== UPF0340 protein YwlG (ywlG) in Bacillus subtilis ==

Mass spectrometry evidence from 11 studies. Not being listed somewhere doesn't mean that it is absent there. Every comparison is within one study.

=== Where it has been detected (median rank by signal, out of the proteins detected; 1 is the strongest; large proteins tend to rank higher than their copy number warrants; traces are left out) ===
spores and germinating cells	no. 760 of 1500 (1 study)
pellicle biofilm	no. 1100 of 2500 (1 study)
spores	no. 940 of 1800 (1 study)
cultured cells	no. 1100 of 1700 (7 studies, 810 to 1200)

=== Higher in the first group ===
3% ethanol (60 min) vs untreated, in Bacillus subtilis PY79 wild-type cells: 1.9x (n=3)
3% ethanol (60 min) vs untreated, in stressosome deletion strain, in Bacillus subtilis PY79 cells with clean deletion of rsbRA-rsbS and all other stressosome components: 2.1x (n=3)
3% ethanol (60 min) vs untreated, in rsbRA/rsbS stop-codon strain, in Bacillus subtilis PY79 cells with stop codons in rsbRA and rsbS and deletion of other stressosome components: 1.8x (n=3)
30 min at 54 °C vs before heat shock, wild type, in Bacillus subtilis cultures grown in LB medium at 37 °C: 2.2x (n=3)
60 min at 54 °C vs before heat shock, wild type, in Bacillus subtilis cultures grown in LB medium at 37 °C: 2.7x (n=3)
60 min at 54 °C vs before heat shock, ymcA deletion, in Bacillus subtilis cultures grown in LB medium at 37 °C: 3.8x (n=3)
20 h vs 8 h of biofilm growth, in pellicle biofilm of Bacillus subtilis NCIB 3610: 1.8x (n=3)

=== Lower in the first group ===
subtilin-induced IsaA production (2 h) vs non-induced, in cytosolic fraction of Bacillus subtilis 168 carrying pRAG3::isaA grown in LB medium: quantified only in non-induced (n=3)
ymcA deletion vs wild type, late exponential phase, in Bacillus subtilis 168 cells grown in LB: 1.9x (n=4)